# Human iPSC-derived macrophages stimulated with IFNγ plus LPS compared with resting macrophages

Macrophages made from human induced pluripotent stem cells with M-CSF were either left resting or treated for 48 hours with interferon-gamma and lipopolysaccharide. This is the classical recipe for the pro-inflammatory M1 state. Interferon-gamma acts through JAK–STAT1 signalling, and LPS acts through toll-like receptor 4 and NF-kappa-B.

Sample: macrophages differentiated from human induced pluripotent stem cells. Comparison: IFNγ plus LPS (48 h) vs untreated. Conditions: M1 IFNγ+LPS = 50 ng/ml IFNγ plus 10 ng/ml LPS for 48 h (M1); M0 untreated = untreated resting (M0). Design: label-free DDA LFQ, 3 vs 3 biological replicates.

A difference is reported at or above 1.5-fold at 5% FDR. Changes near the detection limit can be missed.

Of 2839 proteins tested, 211 were higher and 99 lower in “M1 IFNγ+LPS” than in “M0 untreated”.

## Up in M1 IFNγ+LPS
gene name	protein name	factor	same direction in
NFKB2	Nuclear factor NF-kappa-B p100 subunit	130x	3/3
TAP1	Antigen peptide transporter 1	88x	3/3
TAP2	Antigen peptide transporter 2	66x	3/3
NUB1	NEDD8 ultimate buster 1	37x	3/3
HLA-DRB1	HLA class II histocompatibility antigen, DRB1 beta chain	24x	3/3
HCK	Tyrosine-protein kinase HCK	20x	3/3
IFIT3	Interferon-induced protein with tetratricopeptide repeats 3	20x	3/3
MX1	Interferon-induced GTP-binding protein Mx1	16x	3/3
NCF1/NCF1B/NCF1C	Neutrophil cytosol factor 1	14x	3/3
WARS1	Tryptophan--tRNA ligase, cytoplasmic	13x	3/3
PSMB9	Proteasome subunit beta type-9	12x	3/3
PARP14	Protein mono-ADP-ribosyltransferase PARP14	11x	3/3
PLA2G4A	Cytosolic phospholipase A2	9.3x	3/3
HLA-B	HLA class I histocompatibility antigen, B alpha chain	8.1x	3/3
SAMSN1	SAM domain-containing protein SAMSN-1	7.8x	3/3
TRIP10	Cdc42-interacting protein 4	7.7x	3/3
HLA-A	HLA class I histocompatibility antigen, A alpha chain	7.4x	3/3
ICAM1	Intercellular adhesion molecule 1	7.2x	3/3
HLA-C	HLA class I histocompatibility antigen, C alpha chain	7.2x	3/3
STAT1	Signal transducer and activator of transcription 1-alpha/beta	6.3x	3/3
NAMPT	Nicotinamide phosphoribosyltransferase	6.3x	3/3
KYNU	Kynureninase	6.1x	3/3
RAB29	Ras-related protein Rab-7L1	6x	3/3
CD44	CD44 antigen	5.8x	3/3
TLR8	Toll-like receptor 8	5.5x	3/3
GK/GK3	Glycerol kinase	5.1x	3/3
NRP2	Neuropilin-2	5x	3/3
STAT2	Signal transducer and activator of transcription 2	4.9x	3/3
FCGR1A/FCGR1BP	High affinity immunoglobulin gamma Fc receptor I	4.9x	3/3
PLEK	Pleckstrin	4.9x	3/3
PPA1	Inorganic pyrophosphatase	4.9x	3/3
EHD1	EH domain-containing protein 1	4.9x	3/3
TYMP	Thymidine phosphorylase	4.9x	3/3
NFKB1	Nuclear factor NF-kappa-B p105 subunit	4.8x	3/3
REL	Proto-oncogene c-Rel	4.8x	3/3
ADA	Adenosine deaminase	4.8x	3/3
TNC	Tenascin	4.7x	3/3
ACSL1	Long-chain-fatty-acid--CoA ligase 1	4.7x	3/3
TNFAIP8	Tumor necrosis factor alpha-induced protein 8	4.6x	3/3
PML	Protein PML	4.6x	3/3
APOL2	Apolipoprotein L2	4.3x	3/3
B2M	Beta-2-microglobulin	4.2x	3/3
TXN	Thioredoxin	4.1x	3/3
IL4I1	L-amino-acid oxidase	4.1x	3/3
DTX3L	E3 ubiquitin-protein ligase DTX3L	4.1x	3/3
STX11	Syntaxin-11	3.9x	3/3
IREB2	Iron-responsive element-binding protein 2	3.7x	3/3
LAP3	Cytosol aminopeptidase	3.4x	3/3
NLRC3	NLR family CARD domain-containing protein 3	3.4x	3/3
OAS2	2'-5'-oligoadenylate synthase 2	3.3x	3/3
PSME2	Proteasome activator complex subunit 2	3.3x	3/3
SOD2	Superoxide dismutase [Mn], mitochondrial	3.3x	3/3
SLFN5	Schlafen family member 5	3.3x	3/3
SERPINB9	Serpin B9	3.2x	3/3
LYN	Tyrosine-protein kinase Lyn	3.2x	3/3
ISG15	Ubiquitin-like protein ISG15	3.1x	3/3
SQSTM1	Sequestosome-1	3.1x	3/3
NT5DC1	5'-nucleotidase domain-containing protein 1	3.1x	3/3
ALDH2	Aldehyde dehydrogenase, mitochondrial	3.1x	3/3
PSMB10	Proteasome subunit beta type-10	3x	3/3
SRC	Proto-oncogene tyrosine-protein kinase Src	3x	3/3
NADK	NAD kinase	2.9x	3/3
MVP	Major vault protein	2.9x	3/3
MTHFD2	Bifunctional methylenetetrahydrofolate dehydrogenase/cyclohydrolase, mitochondrial	2.9x	3/3
PIK3AP1	Phosphoinositide 3-kinase adapter protein 1	2.9x	3/3
PARP4	Protein mono-ADP-ribosyltransferase PARP4	2.9x	3/3
PARP9	Protein mono-ADP-ribosyltransferase PARP9	2.9x	3/3
PTPN1	Tyrosine-protein phosphatase non-receptor type 1	2.8x	3/3
RASSF5	Ras association domain-containing protein 5	2.7x	3/3
RFTN1	Raftlin	2.7x	3/3
KPNA2	Importin subunit alpha-1	2.6x	3/3
RNF213	E3 ubiquitin-protein ligase RNF213	2.6x	3/3
FSCN1	Fascin	2.6x	3/3
MARCKS	Myristoylated alanine-rich C-kinase substrate	2.5x	3/3
TGFB1	Transforming growth factor beta-1 proprotein	2.5x	3/3
STAT5A	Signal transducer and activator of transcription 5A	2.5x	3/3
SERPINB1	Leukocyte elastase inhibitor	2.4x	3/3
CASP7	Caspase-7	2.4x	3/3
FNBP1	Formin-binding protein 1	2.4x	3/3
CLIC4	Chloride intracellular channel protein 4	2.4x	3/3
IGF2R	Cation-independent mannose-6-phosphate receptor	2.4x	3/3
CRYBG1	Beta/gamma crystallin domain-containing protein 1	2.3x	3/3
PSME1	Proteasome activator complex subunit 1	2.3x	3/3
PSMB8	Proteasome subunit beta type-8	2.3x	3/3
P2RX7	P2X purinoceptor 7	2.3x	3/3
GLUL	Glutamine synthetase	2.3x	3/3
NIBAN1	Protein Niban 1	2.3x	3/3
UBE2Z	Ubiquitin-conjugating enzyme E2 Z	2.2x	3/3
IFI35	Interferon-induced 35 kDa protein	2.2x	3/3
MACF1	Microtubule actin crosslinking factor 1	2.2x	3/3
GYS1	Glycogen [starch] synthase, muscle	2.2x	3/3
CMTM6	CKLF-like MARVEL transmembrane domain-containing protein 6	2.2x	3/3
C1QC	Complement C1q subcomponent subunit C	2.1x	3/3
GMIP	GEM-interacting protein	2.1x	3/3
HLA-E	HLA class I histocompatibility antigen, alpha chain E	2.1x	3/3
SP100	Nuclear autoantigen Sp-100	2.1x	3/3
UBE2L6	Ubiquitin/ISG15-conjugating enzyme E2 L6	2.1x	3/3
CUL1	Cullin-1	2.1x	3/3
G3BP2	Ras GTPase-activating protein-binding protein 2	2.1x	3/3
TRADD	Tumor necrosis factor receptor type 1-associated DEATH domain protein	2x	3/3
ARHGEF2	Rho guanine nucleotide exchange factor 2	2x	3/3
DNAJA1	DnaJ homolog subfamily A member 1	2x	3/3
ATOX1	Copper transport protein ATOX1	2x	2/2
IRF5	Interferon regulatory factor 5	2x	3/3
CASP1	Caspase-1	2x	3/3
PAK1	Serine/threonine-protein kinase PAK 1	2x	3/3
C1QB	Complement C1q subcomponent subunit B	2x	3/3
USP15	Ubiquitin carboxyl-terminal hydrolase 15	1.9x	3/3
STX12	Syntaxin-12	1.9x	3/3
RAB9A	Ras-related protein Rab-9A	1.9x	3/3
KARS1	Lysine--tRNA ligase	1.9x	3/3
NMI	N-myc-interactor	1.9x	3/3
CYTH1	Cytohesin-1	1.9x	3/3
NECTIN2	Nectin-2	1.9x	3/3
ATG3	Ubiquitin-like-conjugating enzyme ATG3	1.8x	3/3
TARS1	Threonine--tRNA ligase 1, cytoplasmic	1.8x	3/3
MAPRE2	Microtubule-associated protein RP/EB family member 2	1.8x	3/3
ZPR1	Zinc finger protein ZPR1	1.8x	3/3
CLASP2	CLIP-associating protein 2	1.8x	3/3
NCF2	Neutrophil cytosol factor 2	1.8x	3/3
PRPSAP1	Phosphoribosyl pyrophosphate synthase-associated protein 1	1.8x	2/2
TMEM165	Putative divalent cation/proton antiporter TMEM165	1.8x	3/3
DNPEP	Aspartyl aminopeptidase	1.8x	3/3
RALA	Ras-related protein Ral-A	1.8x	3/3
ASCC3	Activating signal cointegrator 1 complex subunit 3	1.8x	3/3
STAT3	Signal transducer and activator of transcription 3	1.8x	3/3
MYOF	Myoferlin	1.8x	3/3
PSMB2	Proteasome subunit beta type-2	1.8x	3/3
EIF2AK2	Interferon-induced, double-stranded RNA-activated protein kinase	1.7x	3/3
PTPRC	Receptor-type tyrosine-protein phosphatase C	1.7x	3/3
PTPRJ	Receptor-type tyrosine-protein phosphatase eta	1.7x	3/3
CEP170	Centrosomal protein of 170 kDa	1.7x	3/3
RCN1	Reticulocalbin-1	1.7x	3/3
CLINT1	Clathrin interactor 1	1.7x	3/3
CLIP1	CAP-Gly domain-containing linker protein 1	1.7x	3/3
CXorf38	Uncharacterized protein CXorf38	1.7x	3/3
GIMAP4	GTPase IMAP family member 4	1.7x	3/3
PANK4	4'-phosphopantetheine phosphatase	1.7x	3/3
CTNND1	Catenin delta-1	1.7x	3/3
RELA	Transcription factor p65	1.7x	3/3
OAS3	2'-5'-oligoadenylate synthase 3	1.7x	3/3
RAB4B	Ras-related protein Rab-4B	1.7x	3/3
ECPAS	Proteasome adapter and scaffold protein ECM29	1.6x	3/3
UBR4	E3 ubiquitin-protein ligase UBR4	1.6x	3/3
VAC14	Protein VAC14 homolog	1.6x	3/3
LACTB	Serine beta-lactamase-like protein LACTB, mitochondrial	1.6x	3/3
PSMA2	Proteasome subunit alpha type-2	1.6x	3/3
RAB18	Ras-related protein Rab-18	1.6x	3/3
DYNC1LI1	Cytoplasmic dynein 1 light intermediate chain 1	1.6x	3/3
EIF5A/EIF5AL1/EIF5A2	Eukaryotic translation initiation factor 5A-1	1.6x	3/3
EEF1A1/EEF1A1P5	Elongation factor 1-alpha 1	1.6x	3/3
PITPNA	Phosphatidylinositol transfer protein alpha isoform	1.6x	3/3
AMPD3	AMP deaminase 3	1.6x	3/3
DNAJC7	DnaJ homolog subfamily C member 7	1.6x	3/3
CYCS	Cytochrome c	1.6x	3/3
BLVRA	Biliverdin reductase A	1.6x	3/3
CAMK2D	Calcium/calmodulin-dependent protein kinase type II subunit delta	1.6x	3/3
GART	Trifunctional purine biosynthetic protein adenosine-3	1.6x	3/3
FTH1	Ferritin heavy chain	1.6x	3/3
KPNB1	Importin subunit beta-1	1.6x	3/3
TRIM21	E3 ubiquitin-protein ligase TRIM21	1.6x	3/3
ARL6IP5	PRA1 family protein 3	1.6x	3/3
PIP4K2C	Phosphatidylinositol 5-phosphate 4-kinase type-2 gamma	1.6x	3/3
CD2AP	CD2-associated protein	1.6x	3/3
CARM1	Histone-arginine methyltransferase CARM1	1.6x	3/3
GCLM	Glutamate--cysteine ligase regulatory subunit	1.5x	3/3
ME1	NADP-dependent malic enzyme	1.5x	3/3
AP1G2	AP-1 complex subunit gamma-like 2	1.5x	3/3
DCUN1D1	DCN1-like protein 1	1.5x	3/3
PSMA6	Proteasome subunit alpha type-6	1.5x	3/3
TRIM25	E3 ubiquitin/ISG15 ligase TRIM25	1.5x	3/3
TRIP12	E3 ubiquitin-protein ligase TRIP12	1.5x	3/3
RAC1/RAC3	Ras-related C3 botulinum toxin substrate 1	1.5x	3/3
STK4	Serine/threonine-protein kinase 4	1.5x	3/3
OGA	Protein O-GlcNAcase	1.5x	3/3
TNS3	Tensin-3	1.5x	3/3
FXR1	RNA-binding protein FXR1	1.5x	3/3

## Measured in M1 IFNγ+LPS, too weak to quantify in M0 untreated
gene	name	replicates detected
IDO1	Indoleamine 2,3-dioxygenase 1	3/3
GBP1	Guanylate-binding protein 1	3/3
TRAF1	TNF receptor-associated factor 1	3/3
LRRK1	Leucine-rich repeat serine/threonine-protein kinase 1	3/3
GBP5	Guanylate-binding protein 5	3/3
CKB	Creatine kinase B-type	3/3
CD274	Programmed cell death 1 ligand 1	3/3
HLA-DRA	HLA class II histocompatibility antigen, DR alpha chain	3/3
CD40	Tumor necrosis factor receptor superfamily member 5	3/3
CALHM6	Calcium homeostasis modulator protein 6	3/3
PSTPIP2	Proline-serine-threonine phosphatase-interacting protein 2	3/3
SLAMF7	SLAM family member 7	3/3
LAMP3	Lysosome-associated membrane glycoprotein 3	3/3
IL1B	Interleukin-1 beta	3/3
APOL3	Apolipoprotein L3	3/3
LILRB2	Leukocyte immunoglobulin-like receptor subfamily B member 2	3/3
ISG20	Interferon-stimulated gene 20 kDa protein	3/3
GBP4	Guanylate-binding protein 4	3/3
CEP135	Centrosomal protein of 135 kDa	3/3
RELB	Transcription factor RelB	3/3
CXCL10	C-X-C motif chemokine 10	3/3
GCH1	GTP cyclohydrolase 1	3/3
EBI3	Interleukin-27 subunit beta	3/3
CD38	ADP-ribosyl cyclase/cyclic ADP-ribose hydrolase 1	3/3
IFIH1	Interferon-induced helicase C domain-containing protein 1	3/3
FBXO6	F-box only protein 6	3/3
HLA-F	HLA class I histocompatibility antigen, alpha chain F	3/3
PALM2AKAP2	PALM2-AKAP2 fusion protein	3/3
HLA-DQA1	HLA class II histocompatibility antigen, DQ alpha 1 chain	3/3
CYB5A	Cytochrome b5	3/3
IRF8	Interferon regulatory factor 8	3/3
LY75	Lymphocyte antigen 75	3/3
RIPK2	Receptor-interacting serine/threonine-protein kinase 2	3/3
GTPBP1	GTP-binding protein 1	3/3

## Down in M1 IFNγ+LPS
gene name	description	factor	same direction in
ACP5	Tartrate-resistant acid phosphatase type 5	8.7x	3/3
GPC4	Glypican-4	6.3x	3/3
MATK	Megakaryocyte-associated tyrosine-protein kinase	4.6x	3/3
CHIT1	Chitotriosidase-1	4.3x	3/3
EPB41L1	Band 4.1-like protein 1	4.2x	3/3
PCM1	Pericentriolar material 1 protein	3.7x	3/3
COL3A1	Collagen alpha-1(III) chain	3.2x	3/3
LRP1	Prolow-density lipoprotein receptor-related protein 1	3.2x	3/3
CD300A	CMRF35-like molecule 8	3.1x	2/2
C5AR1	C5a anaphylatoxin chemotactic receptor 1	3.1x	3/3
SERINC1	Serine incorporator 1	3.1x	3/3
DAB2	Disabled homolog 2	3x	3/3
PLD3	5'-3' exonuclease PLD3	3x	3/3
CD276	CD276 antigen	2.9x	3/3
ITGB5	Integrin beta-5	2.9x	3/3
CYP51A1	Lanosterol 14-alpha demethylase	2.9x	3/3
MSR1	Macrophage scavenger receptor types I and II	2.8x	3/3
CD36	Platelet glycoprotein 4	2.7x	3/3
EPS8	Epidermal growth factor receptor kinase substrate 8	2.7x	3/3
TGOLN2	Trans-Golgi network integral membrane protein 2	2.6x	3/3
ITGB2	Integrin beta-2	2.5x	3/3
NRP1	Neuropilin-1	2.5x	3/3
LPL	Lipoprotein lipase	2.5x	3/3
PECAM1	Platelet endothelial cell adhesion molecule	2.4x	3/3
SMAD2	Mothers against decapentaplegic homolog 2	2.4x	2/2
TP53I11	Tumor protein p53-inducible protein 11	2.3x	3/3
UBE2J1	Ubiquitin-conjugating enzyme E2 J1	2.3x	2/2
SCIN	Scinderin	2.3x	3/3
LIPA	Lysosomal acid lipase/cholesteryl ester hydrolase	2.2x	3/3
UBASH3B	Ubiquitin-associated and SH3 domain-containing protein B	2.2x	3/3
TM9SF2	Transmembrane 9 superfamily member 2	2.2x	2/2
ADAM10	Disintegrin and metalloproteinase domain-containing protein 10	2.2x	3/3
APOE	Apolipoprotein E	2.1x	3/3
LRPAP1	Alpha-2-macroglobulin receptor-associated protein	2.1x	3/3
ITGAM	Integrin alpha-M	2.1x	3/3
CTSD	Cathepsin D	2x	3/3
ENG	Endoglin	2x	2/2
PLIN3	Perilipin-3	2x	3/3
MAPK13	Mitogen-activated protein kinase 13	2x	3/3
CD9	CD9 antigen	2x	3/3
CALU	Calumenin	2x	3/3
P3H1	Prolyl 3-hydroxylase 1	2x	3/3
FGD4	FYVE, RhoGEF and PH domain-containing protein 4	1.9x	3/3
ALDH3B1	Aldehyde dehydrogenase family 3 member B1	1.9x	3/3
HSD17B11	Estradiol 17-beta-dehydrogenase 11	1.9x	3/3
STMN1	Stathmin	1.9x	3/3
FGR	Tyrosine-protein kinase Fgr	1.9x	3/3
DSC2/DSC3	Desmocollin-2	1.9x	3/3
TAX1BP3	Tax1-binding protein 3	1.9x	3/3
SCAMP1	Secretory carrier-associated membrane protein 1	1.8x	3/3
CD84	SLAM family member 5	1.8x	3/3
PXN	Paxillin	1.8x	3/3
SCARB1	Scavenger receptor class B member 1	1.8x	3/3
PARP1	Poly [ADP-ribose] polymerase 1	1.8x	3/3
HM13	Signal peptide peptidase	1.8x	3/3
PLA2G15	Lysosomal phospholipase A and acyltransferase	1.8x	3/3
TPD52L2	Tumor protein D54	1.8x	3/3
ENTPD1	Ectonucleoside triphosphate diphosphohydrolase 1	1.8x	3/3
GRN	Progranulin	1.7x	3/3
CAB39	Calcium-binding protein 39	1.7x	3/3
RAB7B	Ras-related protein Rab-7b	1.7x	3/3
PPT1	Palmitoyl-protein thioesterase 1	1.7x	3/3
SLC25A10	Mitochondrial dicarboxylate carrier	1.7x	3/3
RASA1	Ras GTPase-activating protein 1	1.7x	3/3
CBX5	Chromobox protein homolog 5	1.7x	3/3
PLOD1	Procollagen-lysine,2-oxoglutarate 5-dioxygenase 1	1.7x	3/3
ARHGAP18	Rho GTPase-activating protein 18	1.6x	3/3
BRI3BP	BRI3-binding protein	1.6x	3/3
ALCAM	CD166 antigen	1.6x	3/3
NIBAN2	Protein Niban 2	1.6x	3/3
LGALS9	Galectin-9	1.6x	3/3
EIF4E	Eukaryotic translation initiation factor 4E	1.6x	3/3
VWA5A	von Willebrand factor A domain-containing protein 5A	1.6x	3/3
PYCARD	Apoptosis-associated speck-like protein containing a CARD	1.6x	3/3
PLA2G7	Platelet-activating factor acetylhydrolase	1.6x	3/3
GLIPR2	Golgi-associated plant pathogenesis-related protein 1	1.6x	3/3
DOP1B	Protein DOP1B	1.6x	3/3
RPS6KA1	Ribosomal protein S6 kinase alpha-1	1.6x	3/3
OXR1	Oxidation resistance protein 1	1.6x	3/3
SIGLEC9	Sialic acid-binding Ig-like lectin 9	1.6x	2/2
SNX3	Sorting nexin-3	1.6x	3/3
NUCB2	Nucleobindin-2	1.5x	3/3
FBP1	Fructose-1,6-bisphosphatase 1	1.5x	3/3
NUP210	Nuclear pore membrane glycoprotein 210	1.5x	3/3
DHRS9	Dehydrogenase/reductase SDR family member 9	1.5x	3/3
RNF13	E3 ubiquitin-protein ligase RNF13	1.5x	3/3
ASAH1	Acid ceramidase	1.5x	3/3
SPTAN1	Spectrin alpha chain, non-erythrocytic 1	1.5x	3/3
RPA1	Replication protein A 70 kDa DNA-binding subunit	1.5x	3/3
NFS1	Cysteine desulfurase	1.5x	3/3
GMFG	Glia maturation factor gamma	1.5x	3/3

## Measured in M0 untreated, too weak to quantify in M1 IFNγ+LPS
gene name	name	replicates detected
CYTH4	Cytohesin-4	3/3
TMT1A	Thiol S-methyltransferase TMT1A	3/3
PLXDC2	Plexin domain-containing protein 2	3/3
CD109	CD109 antigen	3/3
TRNP1	TMF-regulated nuclear protein 1	3/3
NDUFA4	Cytochrome c oxidase subunit NDUFA4	3/3
SELENOH	Selenoprotein H	3/3
SDF4	45 kDa calcium-binding protein	3/3

The increases centre on antigen presentation (TAP1, TAP2, the immunoproteasome subunit PSMB9, HLA class I and HLA-DR) and interferon-induced proteins (STAT1, STAT2, MX1, GBP1, GBP5). Tryptophan catabolism is also induced, with IDO1 detected only after stimulation and kynureninase raised. Decreases include scavenger and lipid-handling proteins such as MSR1, CD36, LPL and LIPA, and CD109 was not detected after stimulation. The separate contributions of interferon-gamma and LPS cannot be told apart in this design. All replicates were derived from one iPSC line from a single donor.